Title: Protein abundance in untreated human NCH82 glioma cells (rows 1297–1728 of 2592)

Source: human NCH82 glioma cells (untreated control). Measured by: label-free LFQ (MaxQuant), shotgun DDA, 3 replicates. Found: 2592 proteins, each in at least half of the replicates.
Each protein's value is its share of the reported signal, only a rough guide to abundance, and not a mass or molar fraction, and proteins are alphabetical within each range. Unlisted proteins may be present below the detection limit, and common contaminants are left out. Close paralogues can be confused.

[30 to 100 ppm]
Angio-associated migratory cell protein (AAMP) [Q13685]
Alanyl-tRNA editing protein Aarsd1 (AARSD1) [Q9BTE6]
L-aminoadipate-semialdehyde dehydrogenase-phosphopantetheinyl transferase (AASDHPPT) [Q9NRN7]
ATP-binding cassette sub-family F member 3 (ABCF3) [Q9NUQ8]
Low molecular weight phosphotyrosine protein phosphatase (ACP1) [P24666]
Lysosomal acid phosphatase (ACP2) [P11117]
Disintegrin and metalloproteinase domain-containing protein 10 (ADAM10) [O14672]
Adipose-secreted signaling protein (ADISSP) [Q9GZN8]
ADP-ribosylhydrolase ARH3 (ADPRS) [Q9NX46]
Glycogen debranching enzyme (AGL) [P35573]
Protein AHNAK2 (AHNAK2) [Q8IVF2]
Aminoacyl tRNA synthase complex-interacting multifunctional protein 2 (AIMP2) [Q13155]
AH receptor-interacting protein (AIP) [O00170]
Aldo-keto reductase family 1 member C1 (AKR1C1/AKR1C2) [Q04828]
Proline-rich AKT1 substrate 1 (AKT1S1) [Q96B36]
Amphiphysin (AMPH) [P49418]
Annexin A4 (ANXA4) [P09525]
RNA helicase aquarius (AQR) [O60306]
ADP-ribosylation factor 6 (ARF6) [P62330]
ADP-ribosylation factor GTPase-activating protein 2 (ARFGAP2) [Q8N6H7]
Arfaptin-1 (ARFIP1) [P53367]
Rho GTPase-activating protein 17 (ARHGAP17) [Q68EM7]
AT-rich interactive domain-containing protein 1A (ARID1A) [O14497]
PRA1 family protein 3 (ARL6IP5) [O75915]
Actin-related protein 2/3 complex subunit 4 (ARPC4) [P59998]
Arylsulfatase A (ARSA) [P15289]
Activating signal cointegrator 1 complex subunit 2 (ASCC2) [Q9H1I8]
Probable bifunctional dTTP/UTP pyrophosphatase/methyltransferase protein (ASMTL) [O95671]
Tether containing UBX domain for GLUT4 (ASPSCR1) [Q9BZE9]
Plasma membrane calcium-transporting ATPase 4 (ATP2B4) [P23634]
ATP synthase F(0) complex subunit f, mitochondrial (ATP5MF) [P56134]
ATP synthase peripheral stalk subunit OSCP, mitochondrial (ATP5PO) [P48047]
V-type proton ATPase subunit S1 (ATP6AP1) [Q15904]
BAR/IMD domain-containing adapter protein 2 (BAIAP2) [Q9UQB8]
Breast cancer anti-estrogen resistance protein 1 (BCAR1) [P56945]
Branched-chain-amino-acid aminotransferase, mitochondrial (BCAT2) [O15382]
BRCA2 and CDKN1A-interacting protein (BCCIP) [Q9P287]
Dual E2 ubiquitin-conjugating enzyme/E3 ubiquitin-protein ligase BIRC6 (BIRC6) [Q9NR09]
BolA-like protein 2 (BOLA2) [Q9H3K6]
Golgi-resident adenosine 3',5'-bisphosphate 3'-phosphatase (BPNT2) [Q9NX62]
Bystin (BYSL) [Q13895]
UPF0696 protein C11orf68 (C11orf68) [Q9H3H3]
Protein Njmu-R1 (C17orf75) [Q9HAS0]
Calcium/calmodulin-dependent protein kinase type II subunit delta (CAMK2D) [Q13557]
Adenylyl cyclase-associated protein 2 (CAP2) [P40123]
Carbonyl reductase [NADPH] 3 (CBR3) [O75828]
Coiled-coil and C2 domain-containing protein 1A (CC2D1A) [Q6P1N0]
Coiled-coil domain-containing protein 25 (CCDC25) [Q86WR0]
CCN family member 4 (CCN4) [O95388]
CDK5 regulatory subunit-associated protein 3 (CDK5RAP3) [Q96JB5]
CUGBP Elav-like family member 1 (CELF1) [Q92879]
Inactive glycosyltransferase 25 family member 3 (CERCAM) [Q5T4B2]
Lipid scramblase CLPTM1L (CLPTM1L) [Q96KA5]
Cap-specific mRNA (nucleoside-2'-O-)-methyltransferase 1 (CMTR1) [Q8N1G2]
Protein canopy homolog 4 (CNPY4) [Q8N129]
Collagen alpha-1(III) chain (COL3A1) [P02461]
Coatomer subunit epsilon (COPE) [O14579]
COP9 signalosome complex subunit 3 (COPS3) [Q9UNS2]
COP9 signalosome complex subunit 5 (COPS5) [Q92905]
Cytochrome c oxidase subunit 6B1 (COX6B1) [P14854]
Serine/threonine-protein phosphatase CPPED1 (CPPED1) [Q9BRF8]
Cleavage and polyadenylation specificity factor subunit 1 (CPSF1) [Q10570]
Protein disulfide isomerase CRELD2 (CRELD2) [Q6UXH1]
Beta/gamma crystallin domain-containing protein 1 (CRYBG1) [Q9Y4K1]
Casein kinase II subunit alpha' (CSNK2A2) [P19784]
Cleavage stimulation factor subunit 1 (CSTF1) [Q05048]
Cleavage stimulation factor subunit 2 (CSTF2/CSTF2T) [P33240]
C-terminal-binding protein 1 (CTBP1) [Q13363]
Cytochrome b5 type B (CYB5B) [O43169]
Cytochrome c1, heme protein, mitochondrial (CYC1) [P08574]
CYFIP-related Rac1 interactor B (CYRIB) [Q9NUQ9]
Small ribosomal subunit protein mS29 (DAP3) [P51398]
Death-associated protein kinase 3 (DAPK3) [O43293]
Aspartate--tRNA ligase, mitochondrial (DARS2) [Q6PI48]
Acyl-CoA-binding protein (DBI) [P07108]
Lipoamide acyltransferase component of branched-chain alpha-keto acid dehydrogenase complex, mitochondrial (DBT) [P11182]
Serine/threonine-protein kinase DCLK1 (DCLK1) [O15075]
N(G),N(G)-dimethylarginine dimethylaminohydrolase 1 (DDAH1) [O94760]
ATP-dependent RNA helicase DDX24 (DDX24) [Q9GZR7]
ATP-dependent RNA helicase DDX39A (DDX39A) [O00148]
ATP-dependent RNA helicase DDX3Y (DDX3Y) [O15523]
ATP-dependent RNA helicase DDX54 (DDX54) [Q8TDD1]
Density-regulated protein (DENR) [O43583]
Dihydrofolate reductase (DHFR) [P00374]
DnaJ homolog subfamily A member 2 (DNAJA2) [O60884]
DnaJ homolog subfamily C member 13 (DNAJC13) [O75165]
DnaJ homolog subfamily C member 3 (DNAJC3) [Q13217]
Thymidylate kinase (DTYMK) [P23919]
tRNA-dihydrouridine(47) synthase [NAD(P)(+)]-like (DUS3L) [Q96G46]
Dynein light chain roadblock-type 1 (DYNLRB1/DYNLRB2) [Q9NP97]
Dynein light chain Tctex-type 1 (DYNLT1) [P63172]
Enhancer of mRNA-decapping protein 4 (EDC4) [Q6P2E9]
Eukaryotic translation initiation factor 1 (EIF1) [P41567]
Translation initiation factor eIF2B subunit beta (EIF2B2) [P49770]
Eukaryotic translation initiation factor 3 subunit K (EIF3K) [Q9UBQ5]
Eukaryotic translation initiation factor 3 subunit L (EIF3L) [Q9Y262]
Eukaryotic translation initiation factor 3 subunit M (EIF3M) [Q7L2H7]
Eukaryotic translation initiation factor 4B (EIF4B) [P23588]
Very long chain fatty acid elongase 1 (ELOVL1) [Q9BW60]
Elongator complex protein 1 (ELP1) [O95163]
Elongator complex protein 3 (ELP3) [Q9H9T3]
Echinoderm microtubule-associated protein-like 4 (EML4) [Q9HC35]
Band 4.1-like protein 2 (EPB41L2) [O43491]
Mammalian ependymin-related protein 1 (EPDR1) [Q9UM22]
Epsin-1 (EPN1) [Q9Y6I3]
Endoplasmic reticulum lectin 1 (ERLEC1) [Q96DZ1]
Persulfide dioxygenase ETHE1, mitochondrial (ETHE1) [O95571]
Exocyst complex component 4 (EXOC4) [Q96A65]
Exosome complex component RRP41 (EXOSC4) [Q9NPD3]
Exosome complex component RRP42 (EXOSC7) [Q15024]
Exosome complex component RRP45 (EXOSC9) [Q06265]
Protein NOXP20 (FAM114A1) [Q8IWE2]
Protein FAM3C (FAM3C) [Q92520]
Protein FAM50A (FAM50A/FAM50B) [Q14320]
Protein FAM91A1 (FAM91A1) [Q658Y4]
Protein FAM98A (FAM98A) [Q8NCA5]
Filamin-binding LIM protein 1 (FBLIM1) [Q8WUP2]
F-box only protein 7 (FBXO7) [Q9Y3I1]
Four and a half LIM domains protein 3 (FHL3) [Q13643]
FH1/FH2 domain-containing protein 1 (FHOD1) [Q9Y613]
Peptidyl-prolyl cis-trans isomerase FKBP11 (FKBP11) [Q9NYL4]
Peptidyl-prolyl cis-trans isomerase FKBP8 (FKBP8) [Q14318]
Protein farnesyltransferase/geranylgeranyltransferase type-1 subunit alpha (FNTA) [P49354]
FERM domain-containing protein 6 (FRMD6) [Q96NE9]
Follistatin-related protein 1 (FSTL1) [Q12841]
Alpha-ketoglutarate-dependent dioxygenase FTO (FTO) [Q9C0B1]
RNA-binding protein FXR2 (FXR2) [P51116]
Ras GTPase-activating protein-binding protein 2 (G3BP2) [Q9UN86]
Cyclin-G-associated kinase (GAK) [O14976]
Galactokinase (GALK1) [P51570]
H/ACA ribonucleoprotein complex subunit 1 (GAR1) [Q9NY12]
Glutamine amidotransferase-like class 1 domain-containing protein 3, mitochondrial (GATD3) [P0DPI2]
Alpha-galactosidase A (GLA) [P06280]
Glutaredoxin-related protein 5, mitochondrial (GLRX5) [Q86SX6]
Glycosyltransferase 8 domain-containing protein 1 (GLT8D1) [Q68CQ7]
GDP-mannose 4,6 dehydratase (GMDS) [O60547]
Guanine nucleotide-binding protein-like 3-like protein (GNL3L) [Q9NVN8]
Glucosamine-6-phosphate deaminase 1 (GNPDA1) [P46926]
G-patch domain and KOW motifs-containing protein (GPKOW) [Q92917]
GrpE protein homolog 1, mitochondrial (GRPEL1) [Q9HAV7]
G-rich sequence factor 1 (GRSF1) [Q12849]
Gasdermin-D (GSDMD) [P57764]
Glycogen synthase kinase-3 alpha (GSK3A) [P49840]
General transcription factor 3C polypeptide 5 (GTF3C5) [Q9Y5Q8]
GTP-binding protein 1 (GTPBP1) [O00178]
GDH/6PGL endoplasmic bifunctional protein (H6PD) [O95479]
Hydroxyacyl-coenzyme A dehydrogenase, mitochondrial (HADH) [Q16836]
Histone acetyltransferase type B catalytic subunit (HAT1) [O14929]
Histone deacetylase 1 (HDAC1) [Q13547]
Heme-binding protein 2 (HEBP2) [Q9Y5Z4]
E3 ubiquitin-protein ligase HECTD1 (HECTD1) [Q9ULT8]
3-hydroxyisobutyrate dehydrogenase, mitochondrial (HIBADH) [P31937]
3-hydroxyisobutyryl-CoA hydrolase, mitochondrial (HIBCH) [Q6NVY1]
Heterochromatin protein 1-binding protein 3 (HP1BP3) [Q5SSJ5]
Heparan sulfate 2-O-sulfotransferase 1 (HS2ST1) [Q7LGA3]
Hydroxysteroid dehydrogenase-like protein 2 (HSDL2) [Q6YN16]
Heat shock 70 kDa protein 13 (HSPA13) [P48723]
Hsp70-binding protein 1 (HSPBP1) [Q9NZL4]
Gamma-interferon-inducible protein 16 (IFI16) [Q16666]
2-hydroxyacyl-CoA lyase 2 (ILVBL) [A1L0T0]
Inositol monophosphatase 1 (IMPA1) [P29218]
Inosine-5'-monophosphate dehydrogenase 1 (IMPDH1) [P20839]
Inverted formin-2 (INF2) [Q27J81]
Importin-9 (IPO9) [Q96P70]
Interferon regulatory factor 3 (IRF3) [Q14653]
E3 ubiquitin-protein ligase Itchy homolog (ITCH) [Q96J02]
Integrin beta-5 (ITGB5) [P18084]
Uncharacterized protein KIAA2013 (KIAA2013) [Q8IYS2]
Kinesin-like protein KIF23 (KIF23) [Q02241]
Kinesin-like protein KIF2A (KIF2A) [O00139]
Kinesin-1 heavy chain (KIF5B) [P33176]
KRR1 small subunit processome component homolog (KRR1) [Q13601]
Trans-3-hydroxy-L-proline dehydratase (L3HYPDH) [Q96EM0]
Serine beta-lactamase-like protein LACTB, mitochondrial (LACTB) [P83111]
Laminin subunit beta-2 (LAMB2) [P55268]
La-related protein 7 (LARP7) [Q4G0J3]
Ribosomal biogenesis protein LAS1L (LAS1L) [Q9Y4W2]
Legumain (LGMN) [Q99538]
DNA ligase 3 (LIG3) [P49916]
VIP36-like protein (LMAN2L) [Q9H0V9]
Lipase maturation factor 2 (LMF2) [Q9BU23]
LIM domain only protein 7 (LMO7) [Q8WWI1]
Leucyl-cystinyl aminopeptidase (LNPEP) [Q9UIQ6]
Lysyl oxidase homolog 2 (LOXL2) [Q9Y4K0]
Prolow-density lipoprotein receptor-related protein 1 (LRP1) [Q07954]
Large subunit GTPase 1 homolog (LSG1) [Q9H089]
Protein LSM12 (LSM12) [Q3MHD2]
Cell growth-regulating nucleolar protein (LYAR) [Q9NX58]
Microtubule-actin cross-linking factor 1, isoforms 1/2/3/4/5 (MACF1) [Q9UPN3]
Endoplasmic reticulum mannosyl-oligosaccharide 1,2-alpha-mannosidase (MAN1B1) [Q9UKM7]
Alpha-mannosidase 2 (MAN2A1) [Q16706]
Lysosomal alpha-mannosidase (MAN2B1) [O00754]
Microtubule-associated protein 1 light chain 3 beta (MAP1LC3B/MAP1LC3B2/MAP1LC3A) [Q9GZQ8]
Mitochondrial antiviral-signaling protein (MAVS) [Q7Z434]
Malignant T-cell-amplified sequence 1 (MCTS1) [Q9ULC4]
MTOR-associated protein MEAK7 (MEAK7) [Q6P9B6]
LRP chaperone MESD (MESD) [Q14696]
tRNA (guanine-N(7)-)-methyltransferase (METTL1) [Q9UBP6]
Alpha-1,6-mannosyl-glycoprotein 2-beta-N-acetylglucosaminyltransferase (MGAT2) [Q10469]
E3 ubiquitin-protein ligase makorin-2 (MKRN2) [Q9H000]
Myosin phosphatase Rho-interacting protein (MPRIP) [Q6WCQ1]
Large ribosomal subunit protein uL16m (MRPL16) [Q9NX20]
Large ribosomal subunit protein uL23m (MRPL23) [Q16540]
Large ribosomal subunit protein uL24m (MRPL24) [Q96A35]
Large ribosomal subunit protein mL37 (MRPL37) [Q9BZE1]
Large ribosomal subunit protein mL45 (MRPL45) [Q9BRJ2]
Large ribosomal subunit protein bL9m (MRPL9) [Q9BYD2]
Small ribosomal subunit protein mS23 (MRPS23) [Q9Y3D9]
Small ribosomal subunit protein mS34 (MRPS34) [P82930]
Small ribosomal subunit protein uS9m (MRPS9) [P82933]
DNA mismatch repair protein Msh2 (MSH2) [P43246]
DNA mismatch repair protein Msh6 (MSH6) [P52701]
Cytochrome c oxidase subunit 2 (MT-CO2) [P00403]
Metastasis-associated protein MTA1 (MTA1) [Q13330]
Mitochondrial carrier homolog 2 (MTCH2) [Q9Y6C9]
Serine/threonine-protein kinase mTOR (MTOR) [P42345]
Myosin light chain kinase, smooth muscle (MYLK) [Q15746]
Unconventional myosin-Ie (MYO1E) [Q12965]
NAD kinase 2, mitochondrial (NADK2) [Q4G0N4]
Alpha-N-acetylglucosaminidase (NAGLU) [P54802]
Gamma-soluble NSF attachment protein (NAPG) [Q99747]
Protein NDRG3 (NDRG3) [Q9UGV2]
NADH dehydrogenase [ubiquinone] 1 alpha subcomplex subunit 10, mitochondrial (NDUFA10) [O95299]
NADH dehydrogenase [ubiquinone] iron-sulfur protein 8, mitochondrial (NDUFS8) [O00217]
E3 ubiquitin-protein ligase NEDD4 (NEDD4) [P46934]
NIF3-like protein 1 (NIF3L1) [Q9GZT8]
MKI67 FHA domain-interacting nucleolar phosphoprotein (NIFK) [Q9BYG3]
Protein NipSnap homolog 1 (NIPSNAP1) [Q9BPW8]
Neurolysin, mitochondrial (NLN) [Q9BYT8]
Nicotinamide N-methyltransferase (NNMT) [P40261]
NAD(P) transhydrogenase, mitochondrial (NNT) [Q13423]
RNA-binding protein NOB1 (NOB1) [Q9ULX3]
Nucleolar protein 6 (NOL6) [Q9H6R4]
NPC intracellular cholesterol transporter 2 (NPC2) [P61916]
Nucleoplasmin-3 (NPM3) [O75607]
5'-nucleotidase domain-containing protein 1 (NT5DC1) [Q5TFE4]
N-terminal Xaa-Pro-Lys N-methyltransferase 1 (NTMT1) [Q9BV86]
Cancer-related nucleoside-triphosphatase (NTPCR) [Q9BSD7]
FMR1-interacting protein NUFIP2 (NUFIP2) [Q7Z417]
Nuclear pore complex protein Nup133 (NUP133) [Q8WUM0]
Nuclear pore complex protein Nup160 (NUP160) [Q12769]
Nucleoporin NUP35 (NUP35) [Q8NFH5]
Nucleoporin Nup37 (NUP37) [Q8NFH4]
Nucleoporin Nup43 (NUP43) [Q8NFH3]
Nuclear pore complex protein Nup50 (NUP50) [Q9UKX7]
Nuclear transport factor 2 (NUTF2) [P61970]
Nucleoredoxin (NXN) [Q6DKJ4]
OCIA domain-containing protein 1 (OCIAD1) [Q9NX40]
UDP-N-acetylglucosamine--peptide N-acetylglucosaminyltransferase 110 kDa subunit (OGT) [O15294]
Oxysterol-binding protein-related protein 9 (OSBPL9) [Q96SU4]
tRNA N6-adenosine threonylcarbamoyltransferase (OSGEP) [Q9NPF4]
Protein kinase C and casein kinase substrate in neurons protein 2 (PACSIN2) [Q9UNF0]
Polyadenylate-binding protein-interacting protein 1 (PAIP1) [Q9H074]
Poly(A)-specific ribonuclease PARN (PARN) [O95453]
Lymphokine-activated killer T-cell-originated protein kinase (PBK) [Q96KB5]
Protein RRP5 homolog (PDCD11) [Q14690]
Programmed cell death protein 6 (PDCD6) [O75340]
Platelet-derived growth factor receptor beta (PDGFRB) [P09619]
Sister chromatid cohesion protein PDS5 homolog B (PDS5B) [Q9NTI5]
Astrocytic phosphoprotein PEA-15 (PEA15) [Q15121]
Peflin (PEF1) [Q9UBV8]
Serine/threonine-protein phosphatase PGAM5, mitochondrial (PGAM5) [Q96HS1]
GPI-anchor transamidase component PIGS (PIGS) [Q96S52]
Putative phospholipase B-like 2 (PLBD2) [Q8NHP8]
1-phosphatidylinositol 4,5-bisphosphate phosphodiesterase gamma-1 (PLCG1) [P19174]
Pyridoxal phosphate homeostasis protein (PLPBP) [O94903]
Pleiotropic regulator 1 (PLRG1) [O43660]
Polyribonucleotide nucleotidyltransferase 1, mitochondrial (PNPT1) [Q8TCS8]
Protein O-glucosyltransferase 1 (POGLUT1) [Q8NBL1]
DNA polymerase delta subunit 2 (POLD2) [P49005]
Polymerase delta-interacting protein 3 (POLDIP3) [Q9BY77]
DNA-directed RNA polymerase I subunit RPA1 (POLR1A) [O95602]
DNA-directed RNA polymerase II subunit RPB1 (POLR2A) [P24928]
Inorganic pyrophosphatase 2, mitochondrial (PPA2) [Q9H2U2]
Suppressor of SWI4 1 homolog (PPAN) [Q9NQ55]
Peptidyl-prolyl cis-trans isomerase D (PPID) [Q08752]
Peptidyl-prolyl cis-trans isomerase E (PPIE) [Q9UNP9]
Peptidyl-prolyl cis-trans isomerase-like 3 (PPIL3) [Q9H2H8]
Protein phosphatase 1F (PPM1F) [P49593]
Serine/threonine-protein phosphatase 6 catalytic subunit (PPP6C) [O00743]
Guanine nucleotide-exchange factor SEC12 (PREB) [Q9HCU5]
DNA primase large subunit (PRIM2) [P49643]
Protein kinase C alpha type (PRKCA) [P17252]
Major prion protein (PRNP) [P04156]
Phosphoribosyl pyrophosphate synthase-associated protein 1 (PRPSAP1) [Q14558]
PC4 and SFRS1-interacting protein (PSIP1) [O75475]
Proteasome subunit beta type-7 (PSMB7) [Q99436]
26S proteasome non-ATPase regulatory subunit 11 (PSMD11) [O00231]
Proteasome inhibitor PI31 subunit (PSMF1) [Q92530]
Proteasome assembly chaperone 1 (PSMG1) [O95456]
Prostaglandin F2 receptor negative regulator (PTGFRN) [Q9P2B2]
Serine/threonine-protein phosphatase 2A activator (PTPA) [Q15257]
Tyrosine-protein phosphatase non-receptor type 23 (PTPN23) [Q9H3S7]
Pumilio homolog 1 (PUM1) [Q14671]
Pseudouridylate synthase 1 homolog (PUS1) [Q9Y606]
Poliovirus receptor (PVR) [P15151]
Periodic tryptophan protein 1 homolog (PWP1) [Q13610]
Paxillin (PXN) [P49023]
Transcriptional regulator QRICH1 (QRICH1) [Q2TAL8]
Sulfhydryl oxidase 2 (QSOX2) [Q6ZRP7]
Rab11 family-interacting protein 5 (RAB11FIP5) [Q9BXF6]
Ras-related protein Rab-18 (RAB18) [Q9NP72]
Ras-related protein Rab-21 (RAB21) [Q9UL25]
Ras-related protein Rab-27A (RAB27A/RAB27B) [P51159]
Rab3 GTPase-activating protein catalytic subunit (RAB3GAP1) [Q15042]
Ras-related protein Rab-8A (RAB8A/RAB8B) [P61006]
DNA repair protein RAD50 (RAD50) [Q92878]
Ras GTPase-activating protein 1 (RASA1) [P20936]
RNA binding protein fox-1 homolog 2 (RBFOX2/RBFOX1) [O43251]
RNA-binding protein 10 (RBM10) [P98175]
Pre-mRNA-splicing factor RBM22 (RBM22) [Q9NW64]
RNA-binding protein 4 (RBM4/RBM4B) [Q9BWF3]
RNA-binding motif, single-stranded-interacting protein 1 (RBMS1/RBMS3) [P29558]
RNA 3'-terminal phosphate cyclase-like protein (RCL1) [Q9Y2P8]
Retinol dehydrogenase 11 (RDH11) [Q8TC12]
All-trans-retinol 13,14-reductase (RETSAT) [Q6NUM9]
Replication factor C subunit 2 (RFC2) [P35250]
Raftlin (RFTN1) [Q14699]
Rho-related GTP-binding protein RhoG (RHOG) [P84095]
mRNA cap guanine-N(7) methyltransferase (RNMT) [O43148]
RNA-binding protein RO60 (RO60) [P10155]
RNA polymerase II-associated protein 1 (RPAP1) [Q9BWH6]
Small ribosomal subunit protein eS4, Y isoform 1 (RPS4Y1) [P22090]
Ras-related GTP-binding protein C (RRAGC/RRAGD) [Q9HB90]
Ribonucleoside-diphosphate reductase subunit M2 (RRM2) [P31350]
Ribosomal RNA processing protein 1 homolog A (RRP1) [P56182]
Ribosomal RNA-processing protein 8 (RRP8) [O43159]
U3 small nucleolar RNA-interacting protein 2 (RRP9) [O43818]
Ras suppressor protein 1 (RSU1) [Q15404]
Protein S100-A11 (S100A11) [P31949]
Sterile alpha motif domain-containing protein 9 (SAMD9) [Q5K651]
Deoxynucleoside triphosphate triphosphohydrolase SAMHD1 (SAMHD1) [Q9Y3Z3]
Small COPII coat GTPase SAR1A (SAR1A) [Q9NR31]
Spliceosome associated factor 3, U4/U6 recycling protein (SART3) [Q15020]
Secretory carrier-associated membrane protein 3 (SCAMP3) [O14828]
Retinoid-inducible serine carboxypeptidase (SCPEP1) [Q9HB40]
Syntenin-1 (SDCBP) [O00560]
Stromal cell-derived factor 2 (SDF2) [Q99470]
Stromal cell-derived factor 2-like protein 1 (SDF2L1) [Q9HCN8]
Protein transport protein Sec16A (SEC16A) [O15027]
Sentrin-specific protease 3 (SENP3) [Q9H4L4]
Septin-10 (SEPTIN10) [Q9P0V9]
Sideroflexin-1 (SFXN1) [Q9H9B4]
Endophilin-B1 (SH3GLB1) [Q9Y371]
Serine hydroxymethyltransferase, cytosolic (SHMT1) [P34896]
Nucleotide exchange factor SIL1 (SIL1) [Q9H173]
Superkiller complex protein 2 (SKIC2) [Q15477]
Superkiller complex protein 8 (SKIC8) [Q9GZS3]
Electrogenic aspartate/glutamate antiporter SLC25A12, mitochondrial (SLC25A12) [O75746]
Mitochondrial adenyl nucleotide antiporter SLC25A24 (SLC25A24) [Q6NUK1]
Metal cation symporter ZIP14 (SLC39A14) [Q15043]
Large neutral amino acids transporter small subunit 1 (SLC7A5) [Q01650]
SRA stem-loop-interacting RNA-binding protein, mitochondrial (SLIRP) [Q9GZT3]
SWI/SNF complex subunit SMARCC1 (SMARCC1) [Q92922]
Structural maintenance of chromosomes flexible hinge domain-containing protein 1 (SMCHD1) [A6NHR9]
WD40 repeat-containing protein SMU1 (SMU1) [Q2TAY7]
U5 small nuclear ribonucleoprotein 40 kDa protein (SNRNP40) [Q96DI7]
U1 small nuclear ribonucleoprotein C (SNRPC) [P09234]
SNW domain-containing protein 1 (SNW1) [Q13573]
Sorting nexin-18 (SNX18) [Q96RF0]
Sorting nexin-5 (SNX5) [Q9Y5X3]
Sorting nexin-6 (SNX6) [Q9UNH7]
Sorting nexin-9 (SNX9) [Q9Y5X1]
SPATS2-like protein (SPATS2L) [Q9NUQ6]
Signal peptidase complex subunit 2 (SPCS2) [Q15005]
Serine/arginine-rich splicing factor 10 (SRSF10) [O75494]
Hsc70-interacting protein (ST13/ST13P4/ST13P5) [P50502]
Signal transducing adapter molecule 2 (STAM2) [O75886]
Metalloreductase STEAP3 (STEAP3) [Q658P3]
Striatin-3 (STRN3) [Q13033]
Syntaxin-binding protein 1 (STXBP1) [P61764]
Succinate--CoA ligase [ADP-forming] subunit beta, mitochondrial (SUCLA2) [Q9P2R7]
Symplekin (SYMPK) [Q92797]
Synaptojanin-2-binding protein (SYNJ2BP) [P57105]
Tapasin (TAPBP) [O15533]
Deoxyribonuclease TATDN1 (TATDN1) [Q6P1N9]
TBC1 domain family member 15 (TBC1D15) [Q8TC07]
TBC1 domain family member 2A (TBC1D2) [Q9BYX2]
Tubulin-specific chaperone D (TBCD) [Q9BTW9]
Tubulin-specific chaperone E (TBCE) [Q15813]
F-box-like/WD repeat-containing protein TBL1XR1 (TBL1XR1) [Q9BZK7]
Alpha-globin transcription factor CP2 (TFCP2) [Q12800]
THO complex subunit 1 (THOC1) [Q96FV9]
THO complex subunit 6 (THOC6) [Q86W42]
Metalloproteinase inhibitor 3 (TIMP3) [P35625]
Talin-2 (TLN2) [Q9Y4G6]
Transmembrane 9 superfamily member 4 (TM9SF4) [Q92544]
Transmembrane emp24 domain-containing protein 1 (TMED1) [Q13445]
Tenascin (TNC) [P24821]
Toll-interacting protein (TOLLIP) [Q9H0E2]
Target of Myb1 membrane trafficking protein (TOM1) [O60784]
Torsin-1A-interacting protein 2 (TOR1AIP2) [Q8NFQ8]
Torsin-1B (TOR1B) [O14657]
Tripartite motif-containing protein 16 (TRIM16) [O95361]
tRNA (uracil-5-)-methyltransferase homolog A (TRMT2A) [Q8IZ69]
tRNA (adenine(58)-N(1))-methyltransferase non-catalytic subunit TRM6 (TRMT6) [Q9UJA5]
tRNA (adenine(58)-N(1))-methyltransferase catalytic subunit TRMT61A (TRMT61A) [Q96FX7]
Elongation factor Ts, mitochondrial (TSFM) [P43897]
Translin-associated protein X (TSNAX) [Q99598]
Tubulin gamma-2 chain (TUBG2/TUBG1) [Q9NRH3]
Thioredoxin domain-containing protein 9 (TXNDC9) [O14530]
UDP-N-acetylhexosamine pyrophosphorylase (UAP1) [Q16222]
UDP-N-acetylhexosamine pyrophosphorylase-like protein 1 (UAP1L1) [Q3KQV9]
Ubiquitin-like modifier-activating enzyme 5 (UBA5) [Q9GZZ9]
Ubiquitin-conjugating enzyme E2 L3 (UBE2L3/UBE2L5) [P68036]
Ubiquitin-conjugating enzyme E2 N (UBE2N/UBE2NL) [P61088]
Ubiquitin-conjugating enzyme E2 R2 (UBE2R2) [Q712K3]
Ubiquitin-protein ligase E3A (UBE3A) [Q05086]
Ubiquitin conjugation factor E4 B (UBE4B) [O95155]
Ubiquilin-2 (UBQLN2) [Q9UHD9]
Putative E3 ubiquitin-protein ligase UBR7 (UBR7) [Q8N806]
Ubiquitin-fold modifier 1 (UFM1) [P61960]
E3 ubiquitin-protein ligase UHRF1 (UHRF1) [Q96T88]
Protein unc-45 homolog A (UNC45A) [Q9H3U1]
Uroporphyrinogen decarboxylase (UROD) [P06132]
Ubiquitin carboxyl-terminal hydrolase 11 (USP11) [P51784]
Ubiquitin carboxyl-terminal hydrolase 15 (USP15) [Q9Y4E8]
Vacuolar protein sorting-associated protein 29 (VPS29) [Q9UBQ0]
Vacuolar protein sorting-associated protein 45 (VPS45) [Q9NRW7]
WD repeat-containing protein 3 (WDR3) [Q9UNX4]
WD repeat-containing protein 36 (WDR36) [Q8NI36]
WD repeat-containing protein 5 (WDR5) [P61964]
WD repeat-containing protein 82 (WDR82) [Q6UXN9]
ATP-dependent zinc metalloprotease YME1L1 (YME1L1) [Q96TA2]
YTH domain-containing family protein 3 (YTHDF3) [Q7Z739]
Zinc finger CCCH domain-containing protein 15 (ZC3H15) [Q8WU90]
Zinc finger CCCH-type antiviral protein 1-like (ZC3HAV1L) [Q96H79]
Zinc finger RNA-binding protein (ZFR) [Q96KR1]
Cytoplasmic 60S subunit biogenesis factor ZNF622 (ZNF622) [Q969S3]

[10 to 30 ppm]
Aladin (AAAS) [Q9NRG9]
Microtubule-associated protein 1A (MAP1A) [P78559]
ATP-dependent 6-phosphofructokinase, muscle type (PFKM) [P08237]